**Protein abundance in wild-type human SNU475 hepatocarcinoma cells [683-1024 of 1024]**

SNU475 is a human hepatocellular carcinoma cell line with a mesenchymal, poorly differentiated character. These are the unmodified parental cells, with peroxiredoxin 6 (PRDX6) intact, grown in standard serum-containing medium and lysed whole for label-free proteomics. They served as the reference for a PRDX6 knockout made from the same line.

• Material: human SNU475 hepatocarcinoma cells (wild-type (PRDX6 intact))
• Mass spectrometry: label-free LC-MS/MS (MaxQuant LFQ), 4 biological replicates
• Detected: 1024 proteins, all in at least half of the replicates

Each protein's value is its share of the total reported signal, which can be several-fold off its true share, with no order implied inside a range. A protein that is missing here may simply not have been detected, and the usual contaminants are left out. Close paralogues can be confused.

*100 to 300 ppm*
• ACTL6A
• ACTR2
• AKR7A2/AKR7L
• ALDH1L1
• AP1M1
• AP2M1
• ARPC2
• ASL
• ATP6V1G1/ATP6V1G2
• ATP6V1H
• BAG6
• BIN1
• BOLA2
• BTF3L4
• CCS
• CHMP4B
• CHORDC1
• COPS4
• CSDE1
• CYRIB
• DCTN1
• DDX17
• DDX39A
• DDX3X
• DFFA
• DHX9
• DNAJA2
• EEA1
• EHD2
• EIF2B3
• EIF2S1
• EIF2S2
• EIF3H
• EIF4G1
• EIF5
• EIF5B
• ERO1A
• ESD
• ETFA
• FBLIM1
• FTH1
• GLRX
• GPS1
• GRHPR
• GSDMD
• GTF2I
• HNRNPA3
• HNRNPC
• HNRNPUL1
• HPRT1
• IDH2
• IPO5
• KLC1
• KRT19
• LMAN1
• LTA4H
• MATR3
• MYDGF
• NAE1
• NAPA
• NLN
• NONO
• NRBP1
• NRDC
• NUDCD1
• NXN
• OPTN
• OSBP
• PAK2
• PAPSS2
• PARP1
• PEA15
• PGM3
• PIR
• PITPNB
• PPIB
• PPP1CA
• PPP2R5D
• PPP6R3
• PRDX2
• PRKACA
• PRKAR2A
• PSMB8
• PSMF1
• PYGB
• RANBP3
• RANGAP1
• RBX1
• RPL17
• RPL28
• RPL36A
• RPL37A/RPL37AP8
• SEC31A
• SEPTIN7
• SF3A3
• SF3B3
• SGTA
• SMS
• SNRPD2
• SNRPD3
• SNX6
• SPAG9
• SRSF6
• STAU1
• SUGT1
• TFG
• THOP1
• TNS3
• TRMT112
• UBA3
• UBA5
• UBAP2L
• UBE2D2
• UBE2V1
• UBR4
• UGGT1
• USP7
• USP9X
• XRN2
• ZPR1

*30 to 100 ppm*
• ABCE1
• ACACA
• ADI1
• ADSL
• AGL
• ALDH16A1
• ALDH1A3
• ALDH2
• ALYREF
• ANXA7
• AP1G1
• AP3D1
• APEX1
• ARHGEF2
• ASPSCR1
• ASS1
• ATP6V1E1
• BAG3
• BAX
• BCCIP
• BID
• C1orf198
• CAPN1
• CAPNS1
• CARS1
• CASP1
• CAVIN1
• CBX3
• CCDC6
• CEP170
• CKAP5
• CLIP1
• CMBL
• CNN3
• COL6A3
• COPS2
• COPS7A
• COTL1
• CPSF6
• CRK
• CS
• CSNK2B
• CTBP2
• CTNNA1
• CTSB
• CUL2
• CYFIP1
• DCPS
• DDX21/DDX50
• DERA
• DHX15
• DNAJC2
• DRG1
• DYNC1LI2
• ECH1
• EDC4
• EFHD2
• EFTUD2
• EIF2AK2
• EIF4A3
• EIF4G2
• ELAVL1
• EML4
• ENAH
• EPN1
• EWSR1
• EZR
• FAM120A
• FAU
• FKBP9
• FUBP1
• GAA
• GALE
• GAPVD1
• GBF1
• GFUS
• GLB1
• GLUD1/GLUD2
• GMPPA
• GMPPB
• GNB1
• GOLGA2
• GOLGA3
• GRB2
• GSPT1/GSPT2
• GYG1
• H1-10
• HEBP2
• HIBADH
• HK1
• HLA-C
• HSPA14
• HSPBP1
• HUWE1
• HYPK
• IMPA1
• INF2
• IPO4
• IRGQ
• KLC2
• KLC4
• KPNA1
• KTN1
• L3HYPDH
• LGALS3
• LPP
• MAP2K1
• MAP7D1
• MPI
• MRI1
• MVD
• MYL9
• NAA10
• NAA15
• NAPRT
• NARS1
• NCAPD2
• NCKAP1
• NMT1
• NSUN2
• NT5DC1
• NUDCD2
• NUP93
• OGFR
• OSTF1
• P3H1
• P4HA1
• PACSIN2
• PALLD
• PANK4
• PARVA
• PDCD4
• PDCD6IP
• PDE5A
• PDLIM7
• PFKM
• PGP
• PIP4K2A
• PLAA
• PML
• PMVK
• PNP
• POFUT1
• PPAT
• PPFIA1
• PPP1R12A
• PPP1R7
• PRDX3
• PRPS1
• PRRC2C
• PSMD9
• PSPC1
• PTPN11
• PXN
• PYM1
• QPRT
• RAB5C
• RANBP2
• RBM4
• RECQL
• RELA
• RO60
• RPA1
• RPE
• RPL18A
• RPL32
• RPL35A
• RPRD1B
• RPS6KA3
• RRM1
• RTRAF
• SCRN1
• SEC16A
• SEC24A
• SEC24C
• SEC24D
• SEPTIN9
• SF3B2
• SHC1
• SHMT2
• SKIC8
• SMAD3/SMAD2/SMAD9
• SMC2
• SMC4
• SNRNP200
• SNRPE
• SPANXA1/SPANXD/SPANXC
• SRP54
• SRP68
• SRSF3
• SRSF5
• SRXN1
• SWAP70
• TGFB1I1
• TJP1
• TPP2
• TSN
• TSNAX
• TTLL12
• UAP1
• UBE2K
• UBE2N/UBE2NL
• UBE4A
• UPF1
• USP15
• VASP
• ZC3HAV1

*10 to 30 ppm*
• AKT1S1
• ASNS
• ATXN2L
• CAT
• DNAJC7
• MOB1B/MOB1A
• NPLOC4
• SAMHD1
• SDSL
• SF3B1
• SH3BGRL
• SRRT
• SRSF1
• UBL4A
• WASHC2A/WASHC2C